## Protein content of human HT-29 colorectal adenocarcinoma cells under DMSO vehicle (rows 1–201 of 3632)

HT-29 is a human colorectal adenocarcinoma cell line with epithelial, enterocyte-like features. These cells were treated with 0.1% DMSO for 24 h as the vehicle control for a mitragynine study, then lysed whole for label-free proteomics.

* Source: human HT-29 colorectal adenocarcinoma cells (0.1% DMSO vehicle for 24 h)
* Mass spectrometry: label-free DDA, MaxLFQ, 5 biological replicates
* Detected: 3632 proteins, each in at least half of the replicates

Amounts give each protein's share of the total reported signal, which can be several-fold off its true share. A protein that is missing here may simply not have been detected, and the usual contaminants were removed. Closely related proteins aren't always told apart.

* Histone H2B type 1-K (H2BC12) [O60814] | 13%
* Histone H2A type 1-B/E (H2AC4) [P04908] | 8.9%
* Histone H2A.Z (H2AZ1) [P0C0S5] | 7.9%
* Histone H4 (H4C1) [P62805] | 6.3%
* Histone H3.2 (H3C15) [Q71DI3] | 5.9%
* Annexin A2 (ANXA2) [P07355] | 2.3%
* Histone H1.2 (H1-2) [P16403] | 1.2%
* ADP/ATP translocase 2 (SLC25A5) [P05141] | 1.2%
* Histone H2A type 2-B (H2AC21) [Q8IUE6] | 0.99%
* Histone H1.5 (H1-5) [P16401] | 0.77%
* Large ribosomal subunit protein uL3 (RPL3) [P39023] | 0.76%
* Histone H2A type 2-A (H2AC18) [Q6FI13] | 0.73%
* Histone H3-7 (H3-7) [Q5TEC6] | 0.67%
* Large ribosomal subunit protein eL18 (RPL18) [Q07020] | 0.66%
* Glyceraldehyde-3-phosphate dehydrogenase (GAPDH) [P04406] | 0.63%
* Protein S100-A6 (S100A6) [P06703] | 0.59%
* Tubulin beta-4B chain (TUBB4B) [P68371] | 0.58%
* Core histone macro-H2A.1 (MACROH2A1) [O75367] | 0.55%
* Serine/arginine-rich splicing factor 3 (SRSF3) [P84103] | 0.48%
* Large ribosomal subunit protein uL30 (RPL7) [P18124] | 0.45%
* Heterogeneous nuclear ribonucleoproteins A2/B1 (HNRNPA2B1) [P22626] | 0.45%
* Galectin-4 (LGALS4) [P56470] | 0.4%
* Histone H3.3 (H3-3A) [P84243] | 0.38%
* Small ribosomal subunit protein uS9 (RPS16) [P62249] | 0.31%
* Actin, cytoplasmic 2 (ACTG1) [P63261] | 0.31%
* Small ribosomal subunit protein eS24 (RPS24) [P62847] | 0.3%
* Small ribosomal subunit protein eS7 (RPS7) [P62081] | 0.3%
* Small ribosomal subunit protein eS10 (RPS10) [P46783] | 0.3%
* Large ribosomal subunit protein uL6 (RPL9) [P32969] | 0.3%
* Serine/arginine-rich splicing factor 7 (SRSF7) [Q16629] | 0.3%
* Large ribosomal subunit protein eL15 (RPL15) [P61313] | 0.28%
* 10 kDa heat shock protein, mitochondrial (HSPE1) [P61604] | 0.28%
* Large ribosomal subunit protein eL8 (RPL7A) [P62424] | 0.28%
* Tricarboxylate transport protein, mitochondrial (SLC25A1) [P53007] | 0.28%
* Nucleophosmin (NPM1) [P06748] | 0.27%
* Small ribosomal subunit protein uS15 (RPS13) [P62277] | 0.27%
* Small ribosomal subunit protein uS19 (RPS15) [P62841] | 0.26%
* Small ribosomal subunit protein eS4, X isoform (RPS4X) [P62701] | 0.26%
* Small nuclear ribonucleoprotein Sm D3 (SNRPD3) [P62318] | 0.22%
* Heterogeneous nuclear ribonucleoprotein A1 (HNRNPA1) [P09651] | 0.22%
* Tubulin beta chain (TUBB) [P07437] | 0.22%
* Keratin, type II cytoskeletal 8 (KRT8) [P05787] | 0.21%
* Small ribosomal subunit protein uS8 (RPS15A) [P62244] | 0.21%
* Elongation factor 1-alpha 1 (EEF1A1) [P68104] | 0.21%
* Small ribosomal subunit protein RACK1 (RACK1) [P63244] | 0.2%
* Large ribosomal subunit protein uL2 (RPL8) [P62917] | 0.2%
* Actin (B4DW52) | 0.2%
* Large ribosomal subunit protein eL6 (RPL6) [Q02878] | 0.2%
* Large ribosomal subunit protein uL4 (RPL4) [P36578] | 0.19%
* High mobility group protein B1 (HMGB1) [P09429] | 0.18%
* Anterior gradient protein 2 homolog (AGR2) [O95994] | 0.18%
* Ribosomal L1 domain-containing protein 1 (RSL1D1) [O76021] | 0.18%
* 60 kDa heat shock protein, mitochondrial (HSPD1) [P10809] | 0.18%
* Small ribosomal subunit protein uS3 (RPS3) [P23396] | 0.17%
* Large ribosomal subunit protein eL19 (RPL19) [P84098] | 0.17%
* Small ribosomal subunit protein uS4 (RPS9) [P46781] | 0.17%
* Small ribosomal subunit protein uS5 (RPS2) [P15880] | 0.16%
* Small ribosomal subunit protein eS6 (RPS6) [P62753] | 0.16%
* Tubulin beta-6 chain (TUBB6) [Q9BUF5] | 0.16%
* Large ribosomal subunit protein eL27 (RPL27) [P61353] | 0.16%
* Nucleolin (NCL) [A0A7I2V3F3] | 0.16%
* Large ribosomal subunit protein uL29 (RPL35) [P42766] | 0.16%
* Peptidyl-prolyl cis-trans isomerase A (PPIA) [P62937] | 0.16%
* ATP synthase F(0) complex subunit f, mitochondrial (ATP5MF) [P56134] | 0.16%
* Very-long-chain (3R)-3-hydroxyacyl-CoA dehydratase 3 (HACD3) [Q9P035] | 0.16%
* Heterogeneous nuclear ribonucleoprotein U (HNRNPU) [Q00839] | 0.16%
* Small ribosomal subunit protein eS28 (RPS28) [P62857] | 0.15%
* Small ribosomal subunit protein uS14 (RPS29) [P62273] | 0.15%
* Dolichyl-diphosphooligosaccharide--protein glycosyltransferase subunit STT3A (STT3A) [P46977] | 0.15%
* Citrate synthase, mitochondrial (CS) [O75390] | 0.15%
* Large ribosomal subunit protein eL20 (RPL18A) [Q02543] | 0.15%
* Large ribosomal subunit protein eL32 (RPL32) [P62910] | 0.15%
* Small ribosomal subunit protein eS26 (RPS26) [P62854] | 0.15%
* Large ribosomal subunit protein eL31 (RPL31) [P62899] | 0.15%
* ADP/ATP translocase 3 (SLC25A6) [P12236] | 0.15%
* Small ribosomal subunit protein uS13 (RPS18) [P62269] | 0.15%
* Keratin, type I cytoskeletal 18 (KRT18) [P05783] | 0.15%
* Solute carrier family 25 member 3 (SLC25A3) [Q00325] | 0.15%
* Dolichyl-diphosphooligosaccharide--protein glycosyltransferase subunit 1 (RPN1) [P04843] | 0.14%
* Histone H3.1 (H3C1) [P68431] | 0.14%
* GTP-binding nuclear protein Ran (RAN) [P62826] | 0.14%
* Heterogeneous nuclear ribonucleoprotein D0 (HNRNPD) [Q14103] | 0.14%
* NADH-cytochrome b5 reductase 3 (CYB5R3) [P00387] | 0.14%
* Tubulin alpha-1C chain (TUBA1C) [Q9BQE3] | 0.14%
* Large ribosomal subunit protein eL14 (RPL14) [P50914] | 0.14%
* Large ribosomal subunit protein eL13 (RPL13) [P26373] | 0.13%
* Small ribosomal subunit protein eS8 (RPS8) [P62241] | 0.13%
* Pyruvate kinase PKM (PKM) [P14618] | 0.13%
* Small ribosomal subunit protein eS17 (RPS17) [P08708] | 0.13%
* Histone H1.4 (H1-4) [P10412] | 0.13%
* Neutral alpha-glucosidase AB (GANAB) [Q14697] | 0.13%
* Calcium load-activated calcium channel (TMCO1) [Q9UM00] | 0.13%
* Large ribosomal subunit protein uL22 (RPL17) [P18621] | 0.13%
* Large ribosomal subunit protein eL24 (RPL24) [P83731] | 0.13%
* Large ribosomal subunit protein eL22 (RPL22) [P35268] | 0.13%
* Ras-related protein Rab-7a (RAB7A) [P51149] | 0.13%
* Large ribosomal subunit protein eL21 (RPL21) [P46778] | 0.12%
* Large ribosomal subunit protein uL13 (RPL13A) [P40429] | 0.12%
* Large ribosomal subunit protein uL15 (RPL27A) [P46776] | 0.12%
* Ras-related protein Rab-14 (RAB14) [P61106] | 0.12%
* Protein S100-A10 (S100A10) [P60903] | 0.12%
* Hepatoma-derived growth factor (HDGF) [P51858] | 0.12%
* Prohibitin-2 (PHB2) [Q99623] | 0.11%
* Small ribosomal subunit protein uS7 (RPS5) [P46782] | 0.11%
* Small ribosomal subunit protein uS12 (RPS23) [P62266] | 0.11%
* ATP synthase F(1) complex subunit beta, mitochondrial (ATP5F1B) [P06576] | 0.11%
* Epoxide hydrolase 1 (EPHX1) [P07099] | 0.11%
* Elongation factor Tu, mitochondrial (TUFM) [P49411] | 0.11%
* Polypyrimidine tract-binding protein 1 (PTBP1) [P26599] | 0.11%
* Ras-related protein Rab-10 (RAB10) [P61026] | 0.11%
* OCIA domain-containing protein 2 (OCIAD2) [Q56VL3] | 0.11%
* Small ribosomal subunit protein eS1 (RPS3A) [P61247] | 0.11%
* ATP synthase F(1) complex subunit alpha, mitochondrial (ATP5F1A) [P25705] | 0.11%
* Signal peptidase complex catalytic subunit SEC11A (SEC11A) [P67812] | 0.11%
* Small ribosomal subunit protein eS25 (RPS25) [P62851] | 0.11%
* Heterogeneous nuclear ribonucleoproteins C1/C2 (HNRNPC) [P07910] | 0.11%
* Protein disulfide-isomerase A3 (PDIA3) [P30101] | 0.11%
* Annexin A1 (ANXA1) [P04083] | 0.1%
* Peptidyl-prolyl cis-trans isomerase B (PPIB) [P23284] | 0.1%
* 3-beta-hydroxysteroid-Delta(8),Delta(7)-isomerase (EBP) [Q15125] | 0.1%
* Profilin-1 (PFN1) [P07737] | 0.1%
* Lysozyme C (LYZ) [P61626] | 0.1%
* Small ribosomal subunit protein uS11 (RPS14) [P62263] | 0.1%
* Glutathione S-transferase P (GSTP1) [P09211] | 0.1%
* Barrier-to-autointegration factor (BANF1) [O75531] | 0.1%
* B-cell receptor-associated protein 31 (BCAP31) [P51572] | 0.099%
* Transcription factor BTF3 (BTF3) [P20290] | 0.099%
* Large ribosomal subunit protein uL16 (RPL10) [P27635] | 0.099%
* Small ribosomal subunit protein eS19 (RPS19) [P39019] | 0.099%
* Dolichyl-diphosphooligosaccharide--protein glycosyltransferase 48 kDa subunit (DDOST) [P39656] | 0.098%
* Small ribosomal subunit protein uS17 (RPS11) [P62280] | 0.097%
* THO complex subunit 4 (ALYREF) [Q86V81] | 0.097%
* Heterogeneous nuclear ribonucleoprotein K (HNRNPK) [P61978] | 0.096%
* ER lumen protein-retaining receptor 1 (KDELR1) [P24390] | 0.095%
* Polyribonucleotide nucleotidyltransferase 1, mitochondrial (PNPT1) [Q8TCS8] | 0.095%
* Large ribosomal subunit protein eL30 (RPL30) [P62888] | 0.093%
* Delta(24)-sterol reductase (DHCR24) [Q15392] | 0.092%
* High mobility group protein B2 (Q5U071) | 0.091%
* Histone H1.0 (H1-0) [P07305] | 0.091%
* Ribosomal protein uL24-like (RPL26L1) [Q9UNX3] | 0.089%
* Cell division control protein 42 homolog (CDC42) [P60953] | 0.088%
* Moesin (MSN) [P26038] | 0.088%
* Protein THEM6 (THEM6) [Q8WUY1] | 0.087%
* Malate dehydrogenase, mitochondrial (MDH2) [P40926] | 0.087%
* Heat shock protein HSP 90-beta (HSP90AB1) [P08238] | 0.085%
* Small nuclear ribonucleoprotein Sm D2 (SNRPD2) [P62316] | 0.085%
* Cofilin-1 (CFL1) [P23528] | 0.085%
* Protein disulfide-isomerase A6 (PDIA6) [Q15084] | 0.084%
* L-lactate dehydrogenase A chain (LDHA) [P00338] | 0.083%
* Membrane-bound acylglycerophosphatidylinositol O-acyltransferase MBOAT7 (MBOAT7) [Q96N66] | 0.083%
* H/ACA ribonucleoprotein complex subunit DKC1 (DKC1) [O60832] | 0.081%
* Large ribosomal subunit protein uL23 (RPL23A) [P62750] | 0.08%
* UDP-glucuronosyltransferase 1A10 (UGT1A10) [Q9HAW8] | 0.08%
* Coatomer subunit alpha (COPA) [P53621] | 0.079%
* Protein disulfide-isomerase A4 (PDIA4) [P13667] | 0.079%
* X-ray repair cross-complementing protein 5 (XRCC5) [P13010] | 0.079%
* Large ribosomal subunit protein P1 (RPLP1) [P05386] | 0.078%
* Junction plakoglobin (JUP) [P14923] | 0.078%
* Annexin A4 (ANXA4) [P09525] | 0.078%
* Zinc finger CCCH domain-containing protein 4 (ZC3H4) [Q9UPT8] | 0.078%
* Large ribosomal subunit protein eL34 (RPL34) [P49207] | 0.077%
* Ras-related protein Rab-1B (RAB1B) [Q9H0U4] | 0.076%
* Endoplasmic reticulum chaperone BiP (HSPA5) [P11021] | 0.076%
* Cytosol aminopeptidase (LAP3) [P28838] | 0.075%
* Small nuclear ribonucleoprotein F (SNRPF) [P62306] | 0.074%
* L-lactate dehydrogenase B chain (LDHB) [P07195] | 0.072%
* Matrin-3 (MATR3) [P43243] | 0.072%
* Transmembrane 9 superfamily member 4 (TM9SF4) [Q92544] | 0.072%
* Thioredoxin (TXN) [P10599] | 0.071%
* Large ribosomal subunit protein eL29 (RPL29) [P47914] | 0.069%
* rRNA 2'-O-methyltransferase fibrillarin (FBL) [P22087] | 0.069%
* Protein S100-A11 (S100A11) [P31949] | 0.069%
* Y-box-binding protein 1 (YBX1) [P67809] | 0.068%
* Solute carrier family 2, facilitated glucose transporter member 1 (SLC2A1) [P11166] | 0.068%
* Alpha-enolase (ENO1) [P06733] | 0.067%
* DNA topoisomerase 1 (TOP1) [P11387] | 0.067%
* Large ribosomal subunit protein uL18 (RPL5) [P46777] | 0.067%
* Fatty acid CoA ligase Acsl3 (ACSL3) [O95573] | 0.066%
* Isocitrate dehydrogenase [NADP], mitochondrial (IDH2) [P48735] | 0.066%
* Large ribosomal subunit protein eL33 (RPL35A) [P18077] | 0.066%
* High mobility group protein HMG-I/HMG-Y (HMGA1) [P17096] | 0.065%
* ATP-dependent RNA helicase A (DHX9) [Q08211] | 0.065%
* Large ribosomal subunit protein uL1 (RPL10A) [P62906] | 0.065%
* Small nuclear ribonucleoprotein Sm D1 (SNRPD1) [P62314] | 0.064%
* Galectin-3-binding protein (LGALS3BP) [Q08380] | 0.064%
* 7-dehydrocholesterol reductase (DHCR7) [Q9UBM7] | 0.064%
* PRA1 family protein 3 (ARL6IP5) [O75915] | 0.064%
* RNA-binding protein Raly (RALY) [Q9UKM9] | 0.064%
* Probable ATP-dependent RNA helicase DDX5 (DDX5) [P17844] | 0.063%
* Nucleoside diphosphate kinase B (NME2) [P22392] | 0.063%
* Surfeit locus protein 4 (SURF4) [O15260] | 0.063%
* Large ribosomal subunit protein eL28 (RPL28) [P46779] | 0.063%
* Signal recognition particle 14 kDa protein (SRP14) [P37108] | 0.063%
* RNA-binding protein FUS (FUS) [P35637] | 0.062%
* Glutamate dehydrogenase 1, mitochondrial (Q53GW3) | 0.061%
* Mitochondrial carrier homolog 2 (MTCH2) [E9PIE4] | 0.061%
* Solute carrier family 12 member 2 (SLC12A2) [P55011] | 0.061%
* Large ribosomal subunit protein uL24 (RPL26) [P61254] | 0.061%
* NADH dehydrogenase [ubiquinone] 1 alpha subcomplex subunit 8 (NDUFA8) [P51970] | 0.059%
* Sterol-4-alpha-carboxylate 3-dehydrogenase, decarboxylating (NSDHL) [Q15738] | 0.059%
* Ubiquitin-ribosomal protein eS31 fusion protein (RPS27A) [P62979] | 0.059%

Core and linker histones and ribosomal proteins dominate the top of the list, alongside glycolytic GAPDH, tubulins and splicing factors, as expected for a whole-cell lysate of a rapidly dividing line. Galectin-4 and keratin 8 are prominent, reflecting the intestinal epithelial origin of the cells.